## Rattus norvegicus Mctp1, Multiple C2 and transmembrane domain-containing protein 1

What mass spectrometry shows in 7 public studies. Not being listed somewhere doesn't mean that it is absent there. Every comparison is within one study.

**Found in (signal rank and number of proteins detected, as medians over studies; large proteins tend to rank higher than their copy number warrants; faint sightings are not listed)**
- lateral septum: #1700 of 3800 (1 study)
- frontal cortex: #3100 of 5800 (2 studies, 2300 to 3800)
- nucleus accumbens: #3400 of 5900 (2 studies, 2200 to 4600)
- neurointermediate lobe of pituitary: #4000 of 7300 (2 studies, 3900 to 4100)